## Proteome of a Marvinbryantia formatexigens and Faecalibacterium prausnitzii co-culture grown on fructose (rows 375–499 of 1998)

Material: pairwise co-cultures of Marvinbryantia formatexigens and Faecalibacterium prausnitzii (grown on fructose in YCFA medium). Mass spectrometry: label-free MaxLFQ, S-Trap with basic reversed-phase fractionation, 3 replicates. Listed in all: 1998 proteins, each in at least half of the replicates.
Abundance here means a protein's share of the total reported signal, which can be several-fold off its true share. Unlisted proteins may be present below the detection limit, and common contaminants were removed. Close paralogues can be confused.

| id | protein | organism | amount (%) |
| --- | --- | --- | --- |
| EET59892.1 | phosphoribosylaminoimidazole carboxylase, catalytic subunit | Marvinbryantia formatexigens | 0.043 |
| EET62670.1 | putative enoyl-[acyl-carrier-protein] reductase II | Marvinbryantia formatexigens | 0.042 |
| WP_005929296.1 | deoxyribose-phosphate aldolase | Faecalibacterium prausnitzii | 0.042 |
| WP_005929728.1 | asparagine--tRNA ligase | Faecalibacterium prausnitzii | 0.042 |
| WP_035393990.1 | inosine monophosphate cyclohydrolase | Faecalibacterium prausnitzii | 0.042 |
| EET58896.1 | R3H domain protein | Marvinbryantia formatexigens | 0.042 |
| WP_005932951.1 | ribosome biogenesis GTPase Der | Faecalibacterium prausnitzii | 0.042 |
| WP_005935370.1 | lysine--tRNA ligase | Faecalibacterium prausnitzii | 0.042 |
| EET60107.1 | ribosomal protein S19 | Marvinbryantia formatexigens | 0.042 |
| EET58655.1 | peptidyl-prolyl cis-trans isomerase, cyclophilin-type | Marvinbryantia formatexigens | 0.042 |
| WP_035394877.1 | twin-arginine translocation signal domain-containing protein | Faecalibacterium prausnitzii | 0.042 |
| EET62624.1 | ABC transporter, solute-binding protein | Marvinbryantia formatexigens | 0.042 |
| EET60216.1 | aminotransferase, acetylornithine/succinylornithine family | Marvinbryantia formatexigens | 0.041 |
| WP_005934878.1 | RidA family protein | Faecalibacterium prausnitzii | 0.041 |
| WP_005929284.1 | Sapep family Mn(2+)-dependent dipeptidase | Faecalibacterium prausnitzii | 0.041 |
| WP_005931857.1 | 50S ribosomal protein L9 | Faecalibacterium prausnitzii | 0.041 |
| EET59614.1 | deoxyribose-phosphate aldolase | Marvinbryantia formatexigens | 0.041 |
| WP_005935305.1 | nitronate monooxygenase | Faecalibacterium prausnitzii | 0.04 |
| WP_005930969.1 | phenylalanine--tRNA ligase subunit beta | Faecalibacterium prausnitzii | 0.04 |
| WP_005931511.1 | ribose 5-phosphate isomerase B | Faecalibacterium prausnitzii | 0.04 |
| WP_005929111.1 | DNA gyrase subunit A | Faecalibacterium prausnitzii | 0.04 |
| WP_005922674.1 | hypothetical protein | Faecalibacterium prausnitzii | 0.04 |
| WP_005928706.1 | 50S ribosomal protein L11 methyltransferase | Faecalibacterium prausnitzii | 0.039 |
| WP_035394911.1 | xanthine phosphoribosyltransferase | Faecalibacterium prausnitzii | 0.039 |
| WP_005933006.1 | methionine--tRNA ligase | Faecalibacterium prausnitzii | 0.039 |
| EET59003.1 | rubredoxin | Marvinbryantia formatexigens | 0.039 |
| WP_005930010.1 | elongation factor 4 | Faecalibacterium prausnitzii | 0.039 |
| EET59158.1 | hypothetical protein BRYFOR_08872 | Marvinbryantia formatexigens | 0.039 |
| WP_005932891.1 | ribosome silencing factor | Faecalibacterium prausnitzii | 0.039 |
| EET58474.1 | site-specific recombinase, phage integrase family | Marvinbryantia formatexigens | 0.039 |
| EET60711.1 | acetaldehyde dehydrogenase (acetylating) | Marvinbryantia formatexigens | 0.039 |
| WP_005933386.1 | adenine phosphoribosyltransferase | Faecalibacterium prausnitzii | 0.038 |
| EET61024.1 | S-ribosylhomocysteinase LuxS | Marvinbryantia formatexigens | 0.038 |
| WP_005931305.1 | UDP-N-acetylmuramate--L-alanine ligase | Faecalibacterium prausnitzii | 0.038 |
| EET60033.1 | DNA-directed RNA polymerase, beta subunit | Marvinbryantia formatexigens | 0.038 |
| WP_005932687.1 | guanylate kinase | Faecalibacterium prausnitzii | 0.038 |
| WP_005931014.1 | cytidine deaminase | Faecalibacterium prausnitzii | 0.038 |
| EET59595.1 | phosphorylase, glycogen/starch/alpha-glucan family | Marvinbryantia formatexigens | 0.038 |
| WP_099357184.1 | tRNA preQ1(34) S-adenosylmethionine ribosyltransferase-isomerase QueA | Faecalibacterium prausnitzii | 0.038 |
| EET59931.1 | ribosomal protein L11 | Marvinbryantia formatexigens | 0.038 |
| EET62889.1 | hypothetical protein BRYFOR_05240 | Marvinbryantia formatexigens | 0.038 |
| WP_005934520.1 | Fe-S cluster assembly scaffold protein NifU | Faecalibacterium prausnitzii | 0.038 |
| EET61623.1 | isocitrate dehydrogenase, NADP-dependent | Marvinbryantia formatexigens | 0.038 |
| WP_005933001.1 | hypothetical protein | Faecalibacterium prausnitzii | 0.038 |
| EET61664.1 | cysteine-rich domain protein | Marvinbryantia formatexigens | 0.038 |
| WP_005929268.1 | glutamine-hydrolyzing carbamoyl-phosphate synthase small subunit | Faecalibacterium prausnitzii | 0.038 |
| WP_005932253.1 | Tat pathway signal sequence | Faecalibacterium prausnitzii | 0.038 |
| WP_005935147.1 | RnfABCDGE type electron transport complex subunit D | Faecalibacterium prausnitzii | 0.038 |
| EET61674.1 | CO dehydrogenase/CO-methylating acetyl-CoA synthase complex, beta subunit | Marvinbryantia formatexigens | 0.037 |
| EET58639.1 | glycine hydroxymethyltransferase | Marvinbryantia formatexigens | 0.037 |
| WP_005929115.1 | DNA topoisomerase (ATP-hydrolyzing) subunit B | Faecalibacterium prausnitzii | 0.037 |
| WP_035393344.1 | twin-arginine translocation signal domain-containing protein | Faecalibacterium prausnitzii | 0.037 |
| WP_005930972.1 | phenylalanine--tRNA ligase subunit alpha | Faecalibacterium prausnitzii | 0.037 |
| EET61659.1 | hypothetical protein BRYFOR_06342 | Marvinbryantia formatexigens | 0.037 |
| WP_035393744.1 | NAD(P)-dependent glycerol-3-phosphate dehydrogenase | Faecalibacterium prausnitzii | 0.037 |
| EET61661.1 | Methyl-viologen-reducing hydrogenase, delta subunit | Marvinbryantia formatexigens | 0.037 |
| WP_005928846.1 | glycoside hydrolase family 3 protein | Faecalibacterium prausnitzii | 0.037 |
| WP_097786443.1 | 2-C-methyl-D-erythritol 2,4-cyclodiphosphate synthase | Faecalibacterium prausnitzii | 0.036 |
| EET61440.1 | nucleotide-binding protein | Marvinbryantia formatexigens | 0.036 |
| WP_005930305.1 | 1,4-alpha-glucan branching protein GlgB | Faecalibacterium prausnitzii | 0.036 |
| WP_005932249.1 | ABC transporter ATP-binding protein | Faecalibacterium prausnitzii | 0.036 |
| WP_005934814.1 | tryptophan--tRNA ligase | Faecalibacterium prausnitzii | 0.036 |
| WP_005935280.1 | NCS2 family permease | Faecalibacterium prausnitzii | 0.035 |
| WP_005932189.1 | 5-(carboxyamino)imidazole ribonucleotide mutase | Faecalibacterium prausnitzii | 0.035 |
| WP_035394461.1 | cell division protein SepF | Faecalibacterium prausnitzii | 0.035 |
| WP_005929126.1 | RNA-binding S4 domain-containing protein | Faecalibacterium prausnitzii | 0.035 |
| WP_005931780.1 | acyl--CoA ligase | Faecalibacterium prausnitzii | 0.035 |
| WP_035394396.1 | diaminopimelate decarboxylase | Faecalibacterium prausnitzii | 0.035 |
| WP_005931845.1 | hypoxanthine phosphoribosyltransferase | Faecalibacterium prausnitzii | 0.035 |
| WP_005932616.1 | glycoside hydrolase family 3 protein | Faecalibacterium prausnitzii | 0.035 |
| EET60551.1 | hypothetical protein BRYFOR_07368 | Marvinbryantia formatexigens | 0.035 |
| WP_005928513.1 | dipeptide epimerase | Faecalibacterium prausnitzii | 0.035 |
| EET59189.1 | 4Fe-4S binding domain protein | Marvinbryantia formatexigens | 0.035 |
| WP_005934829.1 | outer membrane insertion C- signal | Faecalibacterium prausnitzii | 0.035 |
| WP_005929265.1 | carbamoyl-phosphate synthase large subunit | Faecalibacterium prausnitzii | 0.034 |
| WP_005935630.1 | hypothetical protein | Faecalibacterium prausnitzii | 0.034 |
| WP_005934875.1 | ribonuclease Y | Faecalibacterium prausnitzii | 0.034 |
| WP_002575859.1 | hypothetical protein | Faecalibacterium prausnitzii | 0.034 |
| EET61658.1 | oxidoreductase NAD-binding domain protein | Marvinbryantia formatexigens | 0.034 |
| WP_005931839.1 | hypothetical protein | Faecalibacterium prausnitzii | 0.034 |
| WP_097772525.1 | 30S ribosome-binding factor RbfA | Faecalibacterium prausnitzii | 0.034 |
| EET61677.1 | CobQ/CobB/MinD/ParA nucleotide binding domain protein | Marvinbryantia formatexigens | 0.034 |
| EET60211.1 | argininosuccinate synthase | Marvinbryantia formatexigens | 0.034 |
| EET61745.1 | hypothetical protein BRYFOR_06428 | Marvinbryantia formatexigens | 0.034 |
| EET59724.1 | phosphate/phosphite/phosphonate ABC transporter, periplasmic binding protein | Marvinbryantia formatexigens | 0.034 |
| WP_005931123.1 | sugar transferase | Faecalibacterium prausnitzii | 0.034 |
| EET58977.1 | 30S ribosomal protein S11 | Marvinbryantia formatexigens | 0.034 |
| EET58520.1 | alanine--tRNA ligase | Marvinbryantia formatexigens | 0.033 |
| EET61703.1 | threonine ammonia-lyase | Marvinbryantia formatexigens | 0.033 |
| WP_005933098.1 | trigger factor | Faecalibacterium prausnitzii | 0.033 |
| WP_005932905.1 | hypothetical protein | Faecalibacterium prausnitzii | 0.033 |
| EET58215.1 | branched-chain-amino-acid transaminase | Marvinbryantia formatexigens | 0.033 |
| EET61878.1 | hypothetical protein BRYFOR_06070 | Marvinbryantia formatexigens | 0.033 |
| WP_005932908.1 | formate--tetrahydrofolate ligase | Faecalibacterium prausnitzii | 0.033 |
| EET58679.1 | ATP-dependent Clp endopeptidase, proteolytic subunit ClpP | Marvinbryantia formatexigens | 0.032 |
| WP_005934828.1 | hypothetical protein | Faecalibacterium prausnitzii | 0.032 |
| WP_035393842.1 | ABC transporter ATP-binding protein | Faecalibacterium prausnitzii | 0.032 |
| EET61131.1 | putative lysine--tRNA ligase | Marvinbryantia formatexigens | 0.032 |
| WP_005922670.1 | hypothetical protein | Faecalibacterium prausnitzii | 0.032 |
| WP_005933125.1 | ribosome maturation factor RimP | Faecalibacterium prausnitzii | 0.032 |
| WP_035395064.1 | malate dehydrogenase | Faecalibacterium prausnitzii | 0.032 |
| EET61009.1 | preprotein translocase, YajC subunit | Marvinbryantia formatexigens | 0.032 |
| EET62675.1 | beta-hydroxyacyl-(acyl-carrier-protein) dehydratase FabZ | Marvinbryantia formatexigens | 0.032 |
| WP_005934653.1 | diguanylate cyclase | Faecalibacterium prausnitzii | 0.032 |
| WP_005934944.1 | carbohydrate ABC transporter permease | Faecalibacterium prausnitzii | 0.032 |
| WP_005933076.1 | peptidase T | Faecalibacterium prausnitzii | 0.031 |
| WP_099357205.1 | 1-deoxy-D-xylulose-5-phosphate reductoisomerase | Faecalibacterium prausnitzii | 0.031 |
| WP_005931462.1 | redoxin domain-containing protein | Faecalibacterium prausnitzii | 0.031 |
| EET61012.1 | acetolactate synthase, large subunit, biosynthetic type | Marvinbryantia formatexigens | 0.031 |
| WP_082210751.1 | histidinol-phosphatase HisJ family protein | Faecalibacterium prausnitzii | 0.031 |
| WP_035393563.1 | sulfide/dihydroorotate dehydrogenase-like FAD/NAD-binding protein | Faecalibacterium prausnitzii | 0.031 |
| EET58257.1 | glucose-1-phosphate adenylyltransferase | Marvinbryantia formatexigens | 0.031 |
| WP_005932892.1 | leucine--tRNA ligase | Faecalibacterium prausnitzii | 0.031 |
| WP_005934338.1 | aminotransferase class I/II-fold pyridoxal phosphate-dependent enzyme | Faecalibacterium prausnitzii | 0.03 |
| WP_097771158.1 | ATP-dependent Clp protease ATP-binding subunit ClpX | Faecalibacterium prausnitzii | 0.03 |
| EET59386.1 | threonine synthase | Marvinbryantia formatexigens | 0.03 |
| EET59925.1 | rubredoxin | Marvinbryantia formatexigens | 0.03 |
| WP_099357257.1 | dipeptidase B | Faecalibacterium prausnitzii | 0.03 |
| EET62232.1 | CTP synthase | Marvinbryantia formatexigens | 0.03 |
| EET59594.1 | isoleucine--tRNA ligase | Marvinbryantia formatexigens | 0.03 |
| EET61676.1 | carbon-monoxide dehydrogenase, catalytic subunit | Marvinbryantia formatexigens | 0.03 |
| EET60191.1 | co-chaperone GrpE | Marvinbryantia formatexigens | 0.03 |
| EET58448.1 | glycogen/starch synthase, ADP-glucose type | Marvinbryantia formatexigens | 0.03 |
| EET60127.1 | translation initiation factor IF-1 | Marvinbryantia formatexigens | 0.03 |
| WP_005932606.1 | oleate hydratase | Faecalibacterium prausnitzii | 0.03 |